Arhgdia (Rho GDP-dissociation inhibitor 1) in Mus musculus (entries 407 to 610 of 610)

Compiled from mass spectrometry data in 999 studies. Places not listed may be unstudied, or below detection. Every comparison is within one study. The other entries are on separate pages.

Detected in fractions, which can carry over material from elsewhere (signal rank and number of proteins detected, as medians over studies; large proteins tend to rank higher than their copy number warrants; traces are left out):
- astrocytes, culture medium — #130 of 3400 (1 study)
- pancreatic cancer cells, culture medium — #120 of 2800 (1 study)
- bone marrow-derived macrophages, extracellular vesicles — #68 of 830 (1 study)
- Neuro-2a cells, soluble fraction — #86 of 1300 (1 study)
- RAW264.7 cells, culture medium — #65 of 680 (1 study)
- frontal cortex, synaptosomes — #150 of 3000 (1 study)
- bone marrow, membranes — #270 of 8500 (1 study)
- inferior colliculus, synaptosome-enriched P2 fraction — #200 of 4700 (1 study)
- brain, membranes — #140 of 2300 (2 studies, 89 to 200)
- cortical neurons, axons — #100 of 1100 (1 study)
- 4T1 cells, small extracellular vesicles — #180 of 3300 (2 studies, 160 to 200)
- lung, insoluble fraction — #140 of 2000 (1 study)
- T-cell blasts, T-cell immunological synaptosomes — #190 of 3300 (1 study)
- stem cells, chromatin — #220 of 4300 (1 study)
- T cells, extracellular vesicles — #84 of 620 (1 study)
- bone marrow c-Kit+ cells, culture medium — #110 of 1000 (1 study)
- embryonic fibroblasts, membranes — #210 of 3700 (1 study)
- mast cell intracellular traps, secretome — #72 of 440 (1 study)
- brain endothelial cells, culture medium — #160 of 2000 (1 study)
- E0771 LM2 cells, plasma membrane — #200 of 3300 (1 study)
- HCA1 hepatocellular carcinoma cells, extracellular vesicles — #85 of 560 (1 study)
- blood serum, VLDL — #110 of 960 (1 study)
- 4T1 cells, extracellular vesicles — #120 of 1100 (1 study)
- hepatocytes, culture medium — #130 of 1400 (1 study)
- 8661 pancreatic cancer cells, culture medium — #200 of 2600 (1 study)
- primary neurons, culture medium — #86 of 470 (1 study)
- iKras PDAC cells, OOPS organic phase — #200 of 2600 (1 study)
- mast cells, secretome — #75 of 340 (1 study)
- sciatic nerve, myelin — #130 of 1000 (1 study)
- lung, nuclear extract — #360 of 7400 (1 study)
- K7M2 cells, extracellular vesicles — #110 of 700 (1 study)
- cerebral cortex, synaptosomes — #340 of 6400 (2 studies, 200 to 480)
- skeletal muscle, soluble fraction — #240 of 3100 (1 study)
- dermal microvascular endothelial cells, extracellular vesicles — #250 of 3300 (1 study)
- lung, soluble fraction — #200 of 1900 (1 study)
- cerebral cortex, synaptoneurosomes — #340 of 5500 (2 studies, 320 to 360)
- cultured cancer cell lines, extracellular vesicles — #180 of 1400 (1 study)
- cerebellar neurons, axons — #160 of 1100 (1 study)
- brain, synaptoneurosomes — #330 of 4300 (1 study)
- spinal cord, insoluble fraction — #320 of 3800 (1 study)
- cytotoxic T cells, extracellular vesicles — #170 of 1100 (2 studies, 78 to 260)
- dermal fibroblasts, culture medium — #180 of 1200 (2 studies, 130 to 220)
- striatum, synaptosomes — #460 of 7800 (1 study)
- Melan-A cells, extracellular vesicles — #150 of 830 (1 study)
- brain and spinal cord, myelin — #350 of 4400 (1 study)
- heart, decellularized extracellular matrix — #270 of 2600 (1 study)
- Renca cells, extracellular vesicles — #160 of 840 (1 study)
- skeletal muscle, cytosol — #210 of 1500 (1 study)
- MH-S cells, extracellular vesicles — #360 of 4300 (1 study)
- kidney, nuclear extract — #490 of 7200 (1 study)
- synaptosomes — #280 of 2300 (2 studies, 250 to 320)
- primary myoblasts, cytoplasm — #370 of 3800 (1 study)
- liver, extracellular matrix — #330 of 2800 (1 study)
- primary hepatocytes, culture medium — #330 of 2900 (1 study)
- heart left ventricle, soluble fraction — #380 of 3800 (1 study)
- striatum synaptosomes, synaptosomes — #320 of 2500 (1 study)
- brain, extracellular vesicles — #290 of 2100 (3 studies, 250 to 420)
- 67NR cells, extracellular vesicles — #150 of 510 (1 study)
- early differentiated embryonic stem cells, chromatin — #420 of 4200 (1 study)
- C2C12 myotubes, culture medium — #230 of 1200 (1 study)
- brain endothelial cells, extracellular vesicles — #480 of 4900 (1 study)
- cerebellum, synaptic membranes — #380 of 3000 (1 study)
- mesothelial cells, membranes — #530 of 6000 (1 study)
- intestinal organoids, mitochondria — #380 of 2700 (1 study)
- B16-F10 cells, extracellular vesicles — #280 of 1400 (2 studies, 240 to 320)
- B16-F1 cells, extracellular vesicles — #290 of 1500 (1 study)
- hippocampus, FACS-sorted mossy fiber synaptosomes — #380 of 2400 (1 study)
- pancreatic cancer cell lines, culture medium — #200 of 650 (1 study)
- induced regulatory T cells, cell surface — #380 of 2400 (1 study)
- liver, post-nuclear supernatant — #480 of 3800 (1 study)
- liver, cytoplasm — #630 of 6600 (1 study)
- hippocampus, synaptosomes — #500 of 3900 (6 studies, 260 to 890)
- brain, mitochondria — #400 of 2400 (3 studies, 280 to 510)
- brain, synaptic vesicles — #470 of 3100 (1 study)
- pancreas, soluble fraction — #540 of 4000 (1 study)
- B16-F1R2 cells, extracellular vesicles — #350 of 1500 (1 study)
- striatum, synaptic membranes — #460 of 2700 (2 studies, 410 to 510)
- RAW264.7 cells, extracellular vesicles — #280 of 930 (1 study)
- epiblast stem cells, chromatin — #580 of 4000 (1 study)
- T-cell blasts, exosomes — #520 of 3100 (1 study)
- brown adipose tissue, mitochondria — #610 of 4300 (1 study)
- reprogrammed hepatocytes, culture medium — #380 of 1700 (1 study)
- gastrocnemius muscle, soluble fraction — #630 of 4300 (1 study)
- 3T3-J2 fibroblasts, culture medium — #320 of 1100 (1 study)
- brain, synaptosomes — #420 of 1800 (1 study)
- GT1-7 cells, light organelle pellet — #590 of 3500 (1 study)
- prefrontal cortex, synaptic membranes — #550 of 3100 (1 study)
- MC3T3-E1 cells, matrix vesicles — #410 of 1600 (1 study)
- liver, membranes — #640 of 3500 (1 study)
- liver, extracellular vesicles — #410 of 1400 (1 study)
- heart, membranes — #780 of 4900 (1 study)
- RAW264.7 cells, phagosomes — #590 of 2800 (1 study)
- hippocampus, P2 membrane fraction — #600 of 2900 (1 study)
- GT1-7 cells, mitochondria — #680 of 3400 (1 study)
- embryonic stem cells, nucleus — #870 of 5400 (2 studies, 340 to 1400)
- hepatic stellate cells, membranes — #780 of 3900 (1 study)
- small intestinal epithelial cells, membranes — #1000 of 6400 (1 study)
- lung, extracellular vesicles — #760 of 3600 (1 study)
- tail tendon, soluble fraction — #640 of 2500 (1 study)
- C2C12 cells, nucleus — #1000 of 5800 (1 study)
- embryonic stem cells, nuclear extract — #700 of 2700 (1 study)
- hippocampus, synaptic membranes — #730 of 2900 (1 study)
- kidney, extracted fraction — #680 of 2300 (1 study)
- iKras PDAC cells, RNA-bound proteins (OOPS interface) — #760 of 2600 (1 study)
- embryonic stem cells, chromatin — #990 of 3500 (3 studies, 880 to 1300)

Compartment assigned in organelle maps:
- cytosol — E14TG2a cells, RAW264.7 cells

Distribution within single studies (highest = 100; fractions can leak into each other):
- spleen 100, lung 77, telencephalon 64, kidney 57, down to liver 39
- brain 100, kidney 90, liver 49
- spleen 100, lung 83, thymus 74, kidney 12
- 4-cell embryo 100, morula 91, late 2-cell embryo 90, 8-cell embryo 85, down to blastocyst 42
- cultured microglia 100, microglia 67, BV-2 cells 38
- brain 100, kidney 92, liver 57
- lung 100, subcutaneous white adipose tissue 65, spleen 57, gonadal adipose tissue 57, down to liver 15
- sciatic nerve 100, paw skin 47, dorsal spinal cord 41, dorsal root ganglion 39
- fractions of neural stem cells: cytosol 100, whole 50, nucleus 7
- striatum 100, septum 93, tectum 87, frontal cortex 82, down to cerebellum 50
- fractions of 4T1 cells: motile vesicles 100, large extracellular vesicles 33, blebbisomes 30, 2800 g pellet 29, down to small extracellular vesicles 29

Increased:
- conditioned medium of lethally irradiated mouse 3T3-J2 fibroblast feeder cells | low-quality vs standard-quality feeder layer, medium at 6 h | 1.7-fold (n=3)
- epididymal visceral white adipose tissue of mice | 4 weeks high-fat diet then 4 weeks chow vs 8 weeks regular chow | 1.6-fold (n=5)
- mouse embryonic stem cell-derived gastruloids | 96 h vs 0 h | 1.5-fold (n=3)
- heart tissue of mice | heterozygous Chchd10 mutant knock-in vs wild type | 1.3-fold (n=4)
- left ventricular cardiac tissue of six-month-old mice | desmin knock-out vs wild type | 1.5-fold (n=5)
- kidney of adult mice | unilateral ureteral obstruction vs sham operation | 1.6-fold (n=5)
- livers of 5-week-old HyD-LIR flox/flox mice | hepatocyte-specific HyD-LIR-Venus expression (Alb-Cre) vs HyD-LIR flox/flox control without Cre | 2-fold
- liver of C57BL/6N-background mice | Apc/Smad4 intestinal cancer cachexia vs wild-type littermates, males | 1.3-fold (n=2)
- liver of BALB/c nude mice | SEKI melanoma xenograft cachexia vs tumour-free controls, females | 1.3-fold (n=2)
- liver of BALB/c nude mice | SEKI melanoma xenograft cachexia vs tumour-free controls, males | 1.3-fold (n=2)
- liver of LAP-tTA/tetO-MYC mice | MYC-driven hepatocellular carcinoma (MYC on) vs normal liver (MYC off) | 2.3-fold (n=9)
- livers of adult female mice after 24 h fasting | hepatocyte Tsc1 knockout with RagA GTP vs wild type | 1.7-fold (n=4)
- liver of mice | liver-specific Lonp1 knockout vs wild type | 1.7-fold (n=3)
- cytoplasmic fraction of livers from 3-month-old C57BL/6 mice | hepatocyte-specific Atg7 knockout vs control | 2-fold
- cultured primary mouse mast cells | IgE and IL-33 vs untreated | 1.7-fold (n=4)
- cultured primary mouse mast cells | IgE, IL-4 and IL-33 vs untreated | 2-fold (n=4)
- SILAC heavy-labelled mouse MIN6 insulinoma cells | obese-mouse adipocyte EVs (ultracentrifugation) vs vehicle | 1.8-fold (n=4)
- paw skin (dermis and epidermis) of C57BL/6J mice | 14-week-old vs 4-week-old females | 1.9-fold (n=4)
- retinas of young adult C57BL/6J mice raised in the dark until P28 then in cyclic light | rd10 retinal degeneration vs wild type | 1.6-fold (n=6)
- right ventricle of mice | Pkp2 conditional knockout vs control | 1.4-fold (n=5)
- sorted male germ cells from mouse testis | zygotene vs leptotene spermatocytes | 1.6-fold (n=3)
- spleen of C57BL/6J mice | 4 weeks vs 1 week of age | 1.5-fold (n=10)
- testis of 11-month-old male mice | human aromatase overexpression (AROM+) vs wild type | 2.1-fold (n=3)

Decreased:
- primary B cells from mouse lymph nodes, activated in culture | LPS + IL-4 stimulation vs naive | 1.5-fold (n=3)
- B cells purified from lymph nodes of adult C57BL/6 mice | anti-CD40 + IL-4 (40 h) vs naive | 1.7-fold (n=3)
- B cells purified from lymph nodes of adult C57BL/6 mice | anti-IgM + anti-CD40 + IL-4 (40 h) vs naive | 1.6-fold (n=3)
- B cells purified from lymph nodes of adult C57BL/6 mice | anti-IgM + IL-4 (40 h) vs naive | 1.7-fold (n=3)
- blastocysts from C57BL/6J female x PWK/PhJ male mice, cultured in vitro from 8-cell embryos vs full-grown oocytes of C57BL/6J female mice | blastocyst vs full-grown oocyte | 2.2-fold (n=2)
- bronchoalveolar lavage fluid of mice | LPS (48 h) vs unchallenged, wild type mice | 2.1-fold
- bronchoalveolar lavage fluid of mice | LPS (48 h) vs unchallenged, mannose receptor knockout mice | 2.2-fold
- primary CD4+ T cells from mice transduced with an empty vector | CD3/CD28 activation for 24 h vs non-stimulated, empty vector | 1.6-fold (n=4)
- primary CD4+ T cells from mice transduced with an empty vector | CD3/CD28 activation for 48 h vs non-stimulated, empty vector | 1.6-fold (n=4)
- EpCAM+ colonic epithelial cells sorted from distal colon of C57BL/6 mice | wild-type C. rodentium-attached cells (6 dpi) vs uninfected | 2-fold (n=3)
- EpCAM+ colonic epithelial cells sorted from distal colon of C57BL/6 mice | CRM12 C. rodentium-attached cells (6 dpi) vs uninfected | 1.9-fold (n=3)
- mouse embryonic fibroblasts and early iPSC colonies during reprogramming with Yamanaka factors | CYLD-deficient vs wild-type, day 3 of reprogramming | 3-fold (n=3)
- mouse embryonic fibroblasts and early iPSC colonies during reprogramming with Yamanaka factors | CYLD-deficient vs wild-type, day 4 of reprogramming | 3.5-fold (n=3)
- conditioned Opti-MEM medium (secretome) of doxycycline-induced Cas9 mouse embryonic fibroblasts | Dmxl1 and Dmxl2 double knockout vs control sgRNA | 1.7-fold (n=5)
- intestinal epithelial cells isolated from the colon of mice | wild-type Citrobacter rodentium infection vs uninfected | 1.4-fold (n=2)
- liver of male C57BL/6 mice | NPLC0393 vs no NPLC0393, both with CCl4 | 1.3-fold (n=3)
- cytoplasmic fraction of livers from 3-month-old C57BL/6 mice | p62 T352A knock-in vs p62 wild type, both with hepatocyte Atg7 knockout | 1.8-fold
- liver of mice | high-fat diet vs low-fat diet | 1.5-fold (n=5)
- mouse embryonic fibroblast (MEF) cells | osmotic stress (sucrose 450 mosm/L, 24 h) vs control medium, both mock transfected | 1.6-fold (n=5)
- mouse embryonic fibroblast (MEF) cells | osmotic stress (sucrose 450 mosm/L, 24 h) vs control medium, both Bpgm knockdown | 1.6-fold (n=5)
- oocyte-like cells (mini-oocytes) induced in culture from mouse embryonic stem cells vs fully grown oocytes collected from ovaries of mice | 4F mini-oocytes (day 21) vs in vivo fully grown oocytes | 2.1-fold (n=3)
- oocyte-like cells (mini-oocytes) induced in culture from mouse embryonic stem cells vs fully grown oocytes collected from ovaries of mice | 8F mini-oocytes (day 21) vs in vivo fully grown oocytes | 1.7-fold (n=3)

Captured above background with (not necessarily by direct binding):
- BiCAP GFP-trap pull-downs of FAM134B1-Venus fragment complexes from C2C12 myotubes | doxycycline-induced V2 complementation vs no doxycycline | 2.8-fold (n=4)
- anti-GFP pull-downs from mouse MIN6 cells expressing GFP-liprin-α1 vs anti-GFP pull-downs from mouse MIN6 cells expressing GFP | GFP-liprin-α1 pull-down vs GFP alone, basal glucose | quantified only in Liprin basal (n=3)
- anti-HA lysosome immunoprecipitates from mouse Neuro-2a neuroblastoma cells | TMEM192-3xHA anti-HA LysoIP vs untagged background, cells without human APOE | 7.8-fold (n=3)
- anti-HA lysosome immunoprecipitates from mouse Neuro-2a neuroblastoma cells | TMEM192-3xHA anti-HA LysoIP vs untagged background, cells expressing human APOE4 | 7.1-fold (n=3)
- streptavidin pull-downs from plantar paw skin of adult mice fed biotin water | Advillin-Cre TurboID vs Cre-negative control, both given biotin water | 2.4-fold (n=9)

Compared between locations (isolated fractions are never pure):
- Mus musculus 4T1 cells | big EVs vs small EVs | 2.5-fold lower (n=3)
- extracellular vesicles from mouse 4T1 breast cancer cells | MoVes vs small EVs | 3.8-fold higher (n=3)
- extracellular vesicles from mouse 4T1 breast cancer cells | MoVes vs large EVs | 2.5-fold higher (n=3)
- Mus musculus | brain capillary fraction vs whole brain lysate | 3.6-fold lower (n=4)
- Mus musculus synaptic membranes | cerebellum vs hippocampus, males | 1.8-fold higher (n=4)
- Mus musculus | cerebellum vs frontal cortex | 1.6-fold lower (n=8)
- Mus musculus | GFP-positive interneurons vs GFP-negative cells, both from sham mice | 1.7-fold lower (n=6)
- Mus musculus | GFP-positive interneurons vs GFP-negative cells, both sham | 2.4-fold lower (n=6)
- Mus musculus nuclear extract | kidney vs liver, ZT4 | 13-fold higher (n=3)
- Mus musculus nuclear extract | kidney vs liver, ZT7 | 7.2-fold higher (n=3)
- Mus musculus nuclear extract | kidney vs liver, ZT10 | 2.6-fold higher (n=3)
- Mus musculus | liver vs kidney | 1.5-fold lower (n=4)
- Mus musculus | liver vs brain | 2-fold lower (n=2)
- Mus musculus | liver vs brain | 1.8-fold lower (n=2)
- Mus musculus | lung vs kidney | 6.1-fold higher (n=3)
- Mus musculus nuclear extract | lung vs liver, ZT7 | 20-fold higher (n=3)
- Mus musculus nuclear extract | lung vs liver, ZT10 | 4.9-fold higher (n=3)
- Mus musculus | mesangial cells vs endothelial cells | 1.7-fold lower (n=5)
- mouse neural stem cells | nucleus vs whole cell input | 7.1-fold lower (n=4)
- mouse neural stem cells | nucleus vs cytosol | 14-fold lower (n=4)
- Mus musculus | podocytes vs endothelial cells | 1.8-fold lower (n=5)
- Mus musculus | outer nuclear layer vs photoreceptor segments, in control mice | 1.6-fold higher (n=6)
- Mus musculus | epithelial cell-enriched fraction vs whole jejunum tissue | 1.9-fold lower (n=9)
- Mus musculus | telencephalon vs cerebellum | 1.3-fold higher (n=4)

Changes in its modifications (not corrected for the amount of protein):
- S24 phosphorylation (Q99PT1): mouse embryonic stem cells grown in SILAC medium | etoposide (0.5 µM, 4 h) vs untreated | 1.7-fold higher (n=2)
- S34 phosphorylation (Q99PT1): mouse 3T3-L1 adipocytes differentiated in culture | dexamethasone vs untreated, both insulin-stimulated | 1.5-fold higher (n=4)
- S34 phosphorylation (Q99PT1): mouse 3T3-L1 adipocytes differentiated in culture | antimycin A vs untreated, both insulin-stimulated | 1.9-fold higher (n=4)
- S34 phosphorylation (Q99PT1): mouse 3T3-L1 adipocytes differentiated in culture | dexamethasone vs untreated, both unstimulated | 1.7-fold higher (n=4)
- S34 phosphorylation (Q99PT1): mouse Ba/F3 pro-B cells expressing JAK2 | ruxolitinib and EPO vs EPO alone, wild-type JAK2 | 1.5-fold lower (n=4)
- S34 phosphorylation (Q99PT1): ULK1/ULK2 double knockout mouse embryonic fibroblasts | HBSS starvation (1 h) vs fed DMEM, in ULK1-re-expressing cells | 1.5-fold lower (n=5)
- S34 phosphorylation (Q99PT1): mouse embryonic stem cells (E14TG2a) differentiated towards epiblast-like cells | 72 h of epiblast-like cell induction vs untreated | 3.7-fold higher (n=4)
- S34 phosphorylation (Q99PT1): quiescent primary lung fibroblasts from mice, grown to confluence in culture | 32 °C vs 37 °C, both in 350 mOsm/l medium | 1.3-fold lower (n=2)
- S47 phosphorylation (Q99PT1): 3T3-L1 adipocytes differentiated in culture from fibroblasts | BCNU and auranofin (2 h) vs untreated, both stimulated with insulin | 2.2-fold lower (n=4)
- S47 phosphorylation (Q99PT1): mouse 3T3-L1 adipocytes differentiated in culture | insulin (100 nM, 10 min) vs no insulin, in control cells | 1.7-fold lower (n=6)
- S47 phosphorylation (Q99PT1): mouse 3T3-L1 adipocytes differentiated in culture | dexamethasone vs untreated, both unstimulated | 1.5-fold lower (n=4)
- S47 phosphorylation (Q99PT1): hippocampus of adult male C57BL/6N mice | pilocarpine-induced status epilepticus vs mock treatment, both 4 h after, diazepam given to both | 1.5-fold lower (n=4)
- Y27 phosphorylation (Q99PT1): mouse 3T3-L1 adipocytes differentiated in culture | dexamethasone vs untreated, both unstimulated | 1.8-fold higher (n=4)